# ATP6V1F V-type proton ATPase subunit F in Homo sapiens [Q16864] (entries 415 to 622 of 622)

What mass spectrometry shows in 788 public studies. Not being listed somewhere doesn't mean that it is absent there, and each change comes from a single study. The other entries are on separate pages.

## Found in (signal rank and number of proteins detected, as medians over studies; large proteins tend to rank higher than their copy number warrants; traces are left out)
- cardiac organoids; #2700 of 3900 (1 study)
- colon; #3300 of 5800 (2 studies)
- JeKo-1 cells; #3200 of 5500 (1 study)
- SK-MEL-239 cells; #3000 of 4700 (1 study)
- HaCaT cells (Homo sapiens with Human alphaherpesvirus 1); #3300 of 5800 (1 study)
- OCI-AML3 cells; #3100 of 5200 (2 studies, 3000 to 3300)
- Capan-2 cells; #3100 of 4900 (1 study)
- MKL-1 cells (Homo sapiens with Merkel cell polyomavirus); #2700 of 3900 (1 study)
- HUVEC-CS cells; #3400 of 5900 (1 study)
- trophoblast stem cells; #3200 of 5200 (2 studies, 2200 to 4100)
- LS180 cells; #4600 of 11000 (1 study)
- esophagus; #3000 of 4600 (2 studies, 2400 to 3600)
- naive pluripotent stem cells; #2900 of 4300 (1 study)
- A549 cells (Homo sapiens with Human adenovirus C serotype 5); #3300 of 5600 (1 study)
- colorectal cancer organoids; #3500 of 6300 (2 studies, 2600 to 4400)
- fibroblasts; #3300 of 5700 (4 studies, 2100 to 4600)
- iPSC-derived cardiac cells; #3700 of 6800 (1 study)
- H4 cells; #3200 of 5100 (1 study)
- HepAD38 cells; #2900 of 4400 (1 study)
- left ventricle; #3300 of 5600 (2 studies, 2800 to 3900)
- tumor pericytes; #3300 of 5600 (1 study)
- NCI-H2030 cells; #3400 of 5600 (2 studies, 3300 to 3400)
- pancreatic stellate cells; #2900 of 4200 (1 study)
- HPAF-II cells; #3100 of 4900 (1 study)
- memory T cells; #3300 of 5500 (1 study)
- MDA-MB-468 cells; #3700 of 6700 (3 studies, 2600 to 4100)
- JHOC-5 cells; #3700 of 6900 (2 studies, 3400 to 4000)
- T-REx-293 cells; #3800 of 7100 (2 studies, 2600 to 4900)
- endothelial colony forming cells; #4100 of 8300 (1 study)
- RS4;11 cells; #3400 of 5800 (1 study)
- Ewing sarcoma xenograft tumors (Homo sapiens with Mus musculus); #3400 of 5600 (1 study)
- HEK293T cells (Homo sapiens with Severe acute respiratory syndrome coronavirus 2); #3300 of 5200 (1 study)
- cancer-associated fibroblasts; #3700 of 6700 (2 studies, 3200 to 4200)
- BE(2)-C cells; #3400 of 5400 (2 studies, 2200 to 4500)
- pancreas; #3600 of 6400 (2 studies, 3100 to 4200)
- DKFZ-BT66 cells; #3500 of 5700 (1 study)
- SW1463 cells; #4300 of 8600 (1 study)
- SD-1 cells; #3500 of 5700 (1 study)
- proximal tubular epithelial cells; #3700 of 6400 (1 study)
- Panc 10.05 cells; #3400 of 5500 (1 study)
- OVCAR-8 cells; #3600 of 6000 (1 study)
- UT-7 cells; #3600 of 5900 (1 study)
- CD4+ CAR-T cells; #3300 of 5100 (1 study)
- D283 Med cells; #4600 of 9600 (1 study)
- BJ-5ta cells; #3800 of 6400 (1 study)
- 293T cells; #4100 of 7600 (1 study)
- HBEC3-KT cells; #3200 of 4600 (1 study)
- COR-L24 cells; #4400 of 8500 (1 study)
- SNU-423 cells; #3900 of 6600 (1 study)
- PNT1A cells; #3500 of 5300 (1 study)
- skin tumor; #3900 of 6500 (1 study)
- HL-60 cells; #3500 of 5400 (3 studies, 1000 to 3700)
- Hep3B2.1-7 cells; #3900 of 6600 (1 study)
- 293T cells (Homo sapiens with Severe acute respiratory syndrome coronavirus 2); #4200 of 7600 (1 study)
- fibroblasts (Homo sapiens with Human betaherpesvirus 5); #4000 of 6900 (1 study)
- A549 cells (Homo sapiens with Simian adenovirus Y25 with Severe acute respiratory syndrome coronavirus 2); #3900 of 6400 (1 study)
- HMy2.C1R cells; #4300 of 7700 (1 study)
- CaOV3 cells; #3500 of 5000 (1 study)
- CD34+ hematopoietic stem/progenitor cells; #4100 of 7000 (1 study)
- RCC4 cells; #3900 of 6300 (1 study)
- TIG-3 cells; #4000 of 6700 (1 study)
- hTERT RPE-1 cells; #4100 of 7100 (3 studies, 2300 to 4400)
- BT-549 cells; #3900 of 6100 (2 studies, 3100 to 4600)
- A549-hACE2 cells; #4100 of 6700 (1 study)
- ovarian clear cell carcinoma cells; #3900 of 6100 (1 study)
- naive T cells; #3700 of 5400 (1 study)
- SU.86.86 cells; #4500 of 7900 (1 study)
- interventricular septum; #3700 of 5400 (1 study)
- A549-hACE2 cells (Homo sapiens with Severe acute respiratory syndrome coronavirus 2); #4200 of 6700 (1 study)
- Huh7 cells (Homo sapiens with Severe acute respiratory syndrome coronavirus 2); #4400 of 7600 (1 study)
- MEG-01 cells; #4400 of 7400 (1 study)
- PEO1 cells; #4000 of 6300 (1 study)
- KBM-7 cells; #4400 of 7500 (1 study)
- KYSE-270 cells; #4700 of 8300 (1 study)
- PLB-985 cells; #4100 of 5900 (1 study)
- hippocampal graft (Homo sapiens with Mus musculus); #4600 of 7600 (1 study)
- VCaP cells; #4500 of 7100 (1 study)
- THP-1 macrophages (Homo sapiens with Vaccinia virus); #4600 of 7200 (1 study)
- IMR-90 cells; #4700 of 7500 (1 study)
- LM2 cells; #4800 of 7400 (1 study)
- renal proximal tubular epithelial cells (Homo sapiens with BK polyomavirus); #4900 of 7500 (1 study)
- renal proximal tubular epithelial cells; #5000 of 7500 (1 study)
- RC-K8 cells; #5200 of 7800 (1 study)
- NCI-H660 cells; #5800 of 9500 (1 study)

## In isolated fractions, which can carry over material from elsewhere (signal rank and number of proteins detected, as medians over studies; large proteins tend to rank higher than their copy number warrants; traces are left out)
- NB-EBC1 cells, plasma membrane; #150 of 5000 (1 study)
- NGP cells, plasma membrane; #180 of 5500 (1 study)
- SH-SY5Y cells, plasma membrane; #210 of 4600 (1 study)
- Kelly cells, plasma membrane; #200 of 3400 (1 study)
- HEK293T cells, SEC61b-positive ER membrane vesicles; #150 of 1700 (1 study)
- NBL-S cells, plasma membrane; #280 of 4800 (1 study)
- SK-N-BE(2)-C cells, plasma membrane; #330 of 4900 (1 study)
- A549 cells, late endosomes (Homo sapiens with Influenza A virus); #490 of 7200 (1 study)
- SK-N-AS cells, plasma membrane; #420 of 4400 (1 study)
- NLF cells, plasma membrane; #430 of 4300 (1 study)
- HEK293T cells, lysosomes; #360 of 2700 (1 study)
- IMR-5 cells, plasma membrane; #470 of 4500 (1 study)
- neuroblastoma xenograft, plasma membrane; #490 of 4300 (1 study)
- ARPE-19 cells, late endosomes; #400 of 2400 (1 study)
- hippocampus, lysis buffer extract; #540 of 4300 (1 study)
- K562 cells, mitochondria insoluble fraction; #470 of 2700 (1 study)
- brain, extracellular matrix; #320 of 1200 (1 study)
- HEK293T cells, microsomes; #740 of 5600 (1 study)
- frontal cortex, aggregate-depleted supernatant; #440 of 1500 (1 study)
- retina, lysis buffer extract; #870 of 4400 (1 study)
- retina, RIPA buffer extract; #970 of 4600 (1 study)
- ARPE-19 cells, early endosomes; #730 of 2600 (1 study)
- HEK293T cells, REEP5-positive ER membrane vesicles; #910 of 3700 (1 study)
- engineered vascular tissue, soluble extract; #1500 of 8100 (1 study)
- foreskin fibroblasts, nucleus; #1100 of 4500 (1 study)
- hippocampus, RIPA buffer extract; #1200 of 4200 (1 study)
- A549 cells, early endosomes (Homo sapiens with Influenza A virus); #1600 of 7400 (1 study)
- iPSC-derived cardiac fibroblast matrix, decellularized extracellular matrix; #1500 of 5700 (1 study)

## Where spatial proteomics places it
- endoplasmic reticulum (UniProt gives cytoplasmic vesicle and secretory vesicle); MRC-5 cells, fibroblasts, A549 cells

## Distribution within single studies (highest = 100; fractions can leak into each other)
- cortical neurons 100, neural progenitor cells 49, induced pluripotent stem cells 21
- hepatic stellate cells 100, Kupffer cells 51, liver sinusoidal endothelial cells 24, hepatocytes 11
- foreskin fibroblasts 100, induced pluripotent stem cells 54, embryoid bodies 50
- Mono-Mac-6 cells 100, MM1 cells 100, MM6 cells 77, ME-1 cells 62, down to PLB-985 cells 20
- SK-MEL-3 cells 100, SK-MEL-1 cells 64, G-361 cells 59, SH-4 cells 53, down to A375 cells 20
- TT cells 100, COR-L24 cells 69, SU.86.86 cells 50, KYSE-270 cells 49
- adipocytes 100, white adipose tissue 31, stromal vascular fraction 27
- PH5CH hepatocytes 100, Huh7 cells 95, SNU-182 cells 88, SNU-387 cells 76, down to HuH-1 cells 31
- PANC-1 cells 100, SW1990 cells 76, HPAC cells 69, AsPC-1 cells 68, down to Panc 10.05 cells 41
- PH5CH cells 100, PH5CH-LTm cells 99, Huh7 cells 96, PH5CM-LTb1 cells 93, down to HuH-1 cells 31
- fractions of HEK293T cells: REEP5-positive ER membrane vesicles 100, microsomes 19, whole 12
- fractions of HEK293T cells: SEC61b-positive ER membrane vesicles 100, microsomes 24, whole 14

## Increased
- ITM2B knockdown vs control [migrasomes purified from human 786-O renal carcinoma cells]: 1.5-fold (n=3)
- gemcitabine (20 nM, 24 h) vs untreated [human A375 melanoma cells]: 1.6-fold (n=3)
- vemurafenib (24 h) vs untreated [human A375 melanoma cells]: 1.7-fold (n=3)
- term vs second trimester gestation [extracellular vesicles isolated from human amniotic fluid]: 2-fold (n=6)
- hESC-macrophage engraftment vs no macrophages, day 3 [engineered cardiac microtissues from human embryonic stem cell-derived cardiomyocytes and fibroblasts]: 2.4-fold (n=7)
- hESC-macrophage engraftment vs no macrophages, day 14 [engineered cardiac microtissues from human embryonic stem cell-derived cardiomyocytes and fibroblasts]: 1.7-fold (n=9)
- neurons vs neural progenitor cells [cortical neurons differentiated from human induced pluripotent stem cells vs neural progenitor cells differentiated from human induced pluripotent stem cells]: 2-fold (n=6)
- cortical organoids (IDMA medium) vs undifferentiated iPSCs [10-week cortical organoids differentiated from human induced pluripotent stem cells vs human induced pluripotent stem cells (UCLiOO017-A-1 line)]: 1.9-fold (n=3)
- gefitinib-resistant HCC827/GR vs parental HCC827 [human HCC827 lung adenocarcinoma cells]: 2.6-fold (n=3)
- MG132 vs DMSO in complete medium [human HEK293T cells]: 1.6-fold (n=4)
- MG132 vs DMSO in cysteine-free medium [human HEK293T cells]: 1.9-fold (n=4)
- sodium butyrate plus IL-5 (5 days) vs undifferentiated [human HL-60 clone 15 cells]: 3.3-fold (n=4)
- Inflachromene (5 days) vs untreated [proliferative early-passage human IMR90 lung fibroblasts]: 1.9-fold (n=3)
- differentiation time point 10 vs time point 1 [human iPSC-derived NGN2-induced glutamatergic neurons]: 3.5-fold (n=2)
- day 6 vs day 0 of neuronal differentiation [H9 human embryonic stem cells differentiating into induced neurons by NGN2 induction]: 1.5-fold (n=2)
- day 8 vs day 0 of neuronal differentiation [H9 human embryonic stem cells differentiating into induced neurons by NGN2 induction]: 1.5-fold (n=2)
- day 10 vs day 0 of neuronal differentiation [H9 human embryonic stem cells differentiating into induced neurons by NGN2 induction]: 1.6-fold (n=2)
- day 12 vs day 0 of neuronal differentiation [H9 human embryonic stem cells differentiating into induced neurons by NGN2 induction]: 1.5-fold (n=2)
- day 40 neurons vs undifferentiated iPSCs [human iPSC-derived NGN2-induced glial-free excitatory neurons (igNeurons) differentiated from iPSCs]: 2.1-fold (n=3)
- day 7 of neuronal induction vs undifferentiated iPSCs [human iPSC-derived cells carrying doxycycline-inducible NGN2, cultured feeder-free]: 2.2-fold (n=3)
- day 14 of neuronal induction vs undifferentiated iPSCs [human iPSC-derived cells carrying doxycycline-inducible NGN2, cultured feeder-free]: 1.8-fold (n=3)
- day 7 of differentiation vs day 0 iPSCs [human Ff-I01 iPSCs differentiated into hepatocyte-like cells in 2D culture]: 1.4-fold (n=3)
- day 9 of differentiation vs day 0 iPSCs [human Ff-I01 iPSCs differentiated into hepatocyte-like cells in 2D culture]: 1.5-fold (n=3)
- day 13 of differentiation vs day 0 iPSCs [human Ff-I01 iPSCs differentiated into hepatocyte-like cells in 2D culture]: 1.6-fold (n=3)
- day 17 of differentiation vs day 0 iPSCs [human Ff-I01 iPSCs differentiated into hepatocyte-like cells in 2D culture]: 2.2-fold (n=2)
- day 21 of differentiation vs day 0 iPSCs [human Ff-I01 iPSCs differentiated into hepatocyte-like cells in 2D culture]: 1.7-fold (n=3)
- MYLIP knockdown vs non-targeting control [lysosomes isolated by Lyso-IP from human K562 CRISPRi cells (total lysosomal extract)]: 1.9-fold (n=3)
- LNCaP prostate cancer cells vs benign RWPE-1 cells, both in MEM [human LNCaP prostate cancer cells vs human RWPE-1 benign prostate epithelial cells]: 1.8-fold (n=3)
- day 15 of differentiation vs day 0, wild type [human LUHMES cells differentiated towards neurons in culture]: 1.9-fold (n=3)
- formalin-fixed paraffin-embedded vs fresh frozen preservation [WHO grade I meningioma tumour tissue from patients]: 3.5-fold (n=8)
- IGF1 supplementation vs none, day 5 of differentiation [primary human myotubes differentiated in culture from skeletal muscle myoblasts in serum-free medium]: 1.7-fold (n=4)
- neural progenitor cells vs pluripotent stem cells [neural progenitor cells differentiated from human induced pluripotent stem cells vs human induced pluripotent stem cells]: 2.1-fold (n=6)
- 500 nM brequinar (7 days) vs DMSO [human PaTu-8902 pancreatic cancer cells]: 1.4-fold (n=3)
- 5 uM brequinar (7 days) vs DMSO [human PaTu-8902 pancreatic cancer cells]: 1.9-fold (n=3)
- 10 µM TCBPS vs DMSO (8 days) [in vitro differentiated human SGBS adipocytes]: 1.6-fold (n=4)
- PMA-differentiated M0 macrophages vs undifferentiated THP-1 monocytes [PMA-differentiated human THP-1 macrophages vs human THP-1 cells]: 1.7-fold (n=3)

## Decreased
- adipogenic differentiation (14 days) vs undifferentiated [human bone marrow-derived mesenchymal stromal cells expanded in culture]: 2.9-fold (n=5)
- RS-35d (20 µM, 24 h) vs DMSO vehicle [human BxPC-3 pancreatic ductal adenocarcinoma cells]: 2.5-fold (n=3)
- Plasmax vs DMEM culture medium [human CRL-1620 brain cancer cells]: 1.7-fold (n=3)
- rosiglitazone vs solvent control [adipocytes differentiated in culture from stromal vascular fraction cells of human subcutaneous adipose tissue]: 4.9-fold (n=7)
- STIL vs FOXJ1-negative epithelium [laser-microdissected epithelial cells from human fallopian tube lesions and high-grade serous carcinoma]: 1.6-fold (n=8)
- BI03058451 (1 µM, 24 h) vs DMSO [human HEK293 cells]: 1.7-fold (n=3)
- cycloheximide (100 µg/ml, 24 h) vs DMSO [human HEK293 cells]: 1.7-fold (n=3)
- LYSET knockout vs wild type [lysosomes purified from human HEK293T cells]: 2.3-fold (n=3)
- simvastatin (25 µM, 48 h) vs vehicle control [human HepG2 cells]: quantified only in control (n=3, technical repeats)
- miR-940 overexpression vs control pre-miR transfection [human HT-1080 fibrosarcoma cells]: 1.7-fold (n=4)
- iPSC 201B7 vs parental dermal fibroblasts [human induced pluripotent stem cells 201B7 vs human dermal fibroblasts HDF1388 in culture]: 1.5-fold (n=3)
- chronic BRAF-inhibitor resistant vs parental, both DMSO-treated [human K029A melanoma cells]: 2.6-fold (n=3)
- ATP6V1E1 knockdown vs non-targeting control [lysosomes isolated by Lyso-IP from human K562 CRISPRi cells (total lysosomal extract)]: 2.4-fold (n=3)
- MALAT1 knockdown vs negative control [human LM3 hepatocellular carcinoma cells]: 1.8-fold (n=3)
- CL1-5 cell line vs CL1-0 cell line [membrane proteins from human lung adenocarcinoma cell lines]: quantified only in CL1-0 (n=3)
- co-culture with neural progenitor cells vs spheroids alone [human MCF-7 breast cancer cells FACS-sorted from 3D spheroids]: 1.7-fold (n=4)
- day 18 vs day 0 of neuronal induction, 3D culture [human ReNcell neural stem cells differentiated into neurons]: 1.3-fold (n=2)
- 10 µM TCBPA vs DMSO (8 days) [in vitro differentiated human SGBS adipocytes]: 1.7-fold (n=4)

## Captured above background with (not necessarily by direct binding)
- Sid bait pull-down vs resin without bait, untreated cells [Sid-bait resin pull-downs from human cultured cells]: 17-fold (n=3)
- Sid bait pull-down vs resin without bait, monensin-treated cells [Sid-bait resin pull-downs from human cultured cells]: 57-fold (n=3)
- FLAG-ACAD11 pull-down vs empty vector control pull-down [anti-FLAG pull-downs from human HEK293 cells]: 2-fold (n=5)
- FAM134B BiCAP pull-down vs control vector pull-down, both with Torin 1 [anti-GFP BiCAP pull-downs from human HEK293T cells co-expressing V1 and V2 constructs]: quantified only in FAM134B Torin (n=3)
- ER-tag anti-HA IP vs control-tag IP [human HEK293T cells expressing EMC3-mScarlet epitope-tag constructs]: quantified only in ER IP (n=3)

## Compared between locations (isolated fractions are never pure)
- late vs early endosomes, infected without amphotericin B [Homo sapiens A549 cells]: 4.8-fold higher (n=3)
- primary adipocytes vs stromal vascular fraction [Homo sapiens]: 3.7-fold higher (n=7)
- density fraction 7 (mitochondria-enriched EVs) vs fraction 4 (endo-lysosomal-enriched EVs) [extracellular vesicles isolated by density gradient from postmortem brain tissue of individuals with Alzheimer's disease]: 2.6-fold lower (n=8)
- density fraction 8 vs fraction 1 [extracellular vesicles isolated by density gradient from postmortem brain tissue of individuals with Alzheimer's disease]: 3.2-fold lower (n=5)
- nucleus vs cytosol, resting cells [Homo sapiens CD4+ T cells]: 2.9-fold lower (n=3)
- membrane/organelle fraction vs cytosol, resting cells [Homo sapiens CD4+ T cells]: 1.7-fold lower (n=3)
- fibroblasts vs iPSCs [Homo sapiens]: 1.9-fold higher (n=3)
- foreskin fibroblasts vs H9 embryonic stem cells [Homo sapiens]: 1.3-fold higher (n=3)
- nuclear vs cytoplasmic fraction, mock-infected [Homo sapiens foreskin fibroblasts]: 3.2-fold higher (n=3)
- HBMEC/ciB vs hCMEC/D3 plasma membrane [Homo sapiens plasma membrane]: 1.6-fold lower (n=3)
- microsomes vs cell lysate [human HEK293T cells expressing cleavable epitope-tagged REEP5]: 1.4-fold higher (n=3)
- microsomes vs cell lysate [human HEK293T cells expressing cleavable epitope-tagged SEC61b]: 1.6-fold higher (n=3)
- hepatic stellate cells vs hepatocytes [Homo sapiens]: 9.2-fold higher (n=3)
- HepG2 cells vs PH5CH hepatocytes [Homo sapiens]: 2.2-fold lower (n=3)
- nucleus vs whole cell input [human neural stem cells]: 1.6-fold lower (n=4)
- nucleus vs cytosol [human neural stem cells]: 1.7-fold lower (n=4)
- hSYN1::dTomato+ neurons vs SOX2::EGFP+ progenitors at day 40 [Homo sapiens]: 1.5-fold higher (n=3)
- hSYN1::dTomato+ neurons vs SOX2::EGFP+ progenitors at day 60 [Homo sapiens]: 1.6-fold higher (n=3)
- hSYN1::dTomato+ neurons vs SOX2::EGFP+ progenitors at day 90 [Homo sapiens]: 1.6-fold higher (n=3)
- islets vs exocrine tissue, non-pregnant [Homo sapiens]: 2.6-fold higher (n=6)
- white matter vs cortex in control brain [laser-microdissected formalin-fixed post-mortem human brain tissue]: 1.7-fold lower (n=3)

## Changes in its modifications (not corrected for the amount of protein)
- Y98 phosphotyrosine (Q16864): BTK L528W vs wild-type BTK, both DMSO-treated [human TMD8 lymphoma cells expressing BTK]: 1.7-fold lower (n=2)
- Y98 phosphotyrosine (Q16864): pirtobrutinib vs DMSO in wild-type BTK cells [human TMD8 lymphoma cells expressing BTK]: 2.3-fold lower (n=2)
- Y98 phosphotyrosine (Q16864): pirtobrutinib vs DMSO in BTK L528W cells [human TMD8 lymphoma cells expressing BTK]: 2.9-fold lower (n=3)